TG 57:3

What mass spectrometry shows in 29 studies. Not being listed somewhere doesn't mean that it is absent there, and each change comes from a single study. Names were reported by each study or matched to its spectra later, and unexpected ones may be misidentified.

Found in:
• blood plasma (Homo sapiens)  4 studies
• subcutaneous adipose tissue (Homo sapiens)  3 studies
• liver (Mus musculus)  3 studies
• visceral adipose tissue (Homo sapiens)  2 studies
• blood serum (Homo sapiens)  2 studies
• sciatic nerve (Mus musculus)  2 studies
• skeletal muscle (Mus musculus)  2 studies
• blood plasma (Rattus norvegicus)  2 studies
• blood plasma (Canis lupus familiaris)  1 study
• Huh-7 Lok cells (Homo sapiens)  1 study
• liver (Homo sapiens)  1 study
• HCT116 cells (Homo sapiens)  1 study
• Hep3B cells (Homo sapiens)  1 study
• dorsal root ganglion (Mus musculus)  1 study
• blood plasma (Mus musculus)  1 study
• epididymal adipose tissue (Mus musculus)  1 study
• kidney (Mus musculus)  1 study
• feces (Mus musculus)  1 study
• supraspinatus muscle (Rattus norvegicus)  1 study
• liver (Rattus norvegicus)  1 study
• blood serum (Rattus norvegicus)  1 study
• gastrocnemius muscle (Rattus norvegicus)  1 study
• heart (Rattus norvegicus)  1 study
• kidney (Rattus norvegicus)  1 study
• lung (Rattus norvegicus)  1 study

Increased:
• high-fat diet vs control diet, at 24 weeks [dorsal root ganglia of male C57BL/6 mice]: 1.7x (n=10)
• outer layer of 3D spheroid vs 2D monolayer [human HCT 116 colon carcinoma cells]: 9x (n=4)
• oleic acid (24 h) vs basal medium, in wild-type PNPLA3 cells [human Hep3B cells expressing wild-type PNPLA3]: 2.6x (n=12)
• oleic acid (24 h) vs basal medium, in PNPLA3(I148M) cells [human Hep3B cells expressing PNPLA3(I148M)]: 2.5x (n=12)

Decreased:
• lauric acid-rich diet vs normal chow, both with vehicle [plasma of female mice with experimental autoimmune encephalomyelitis]: 3.2x (n=9)
• repeated closed-head impacts vs sham, 4 h after [serum of adult male and female Sprague-Dawley rats]: 2.2x (n=11)
• 8 weeks of endurance training vs sedentary control [white adipose tissue of adult male F344 rats]: 1.5x (n=5)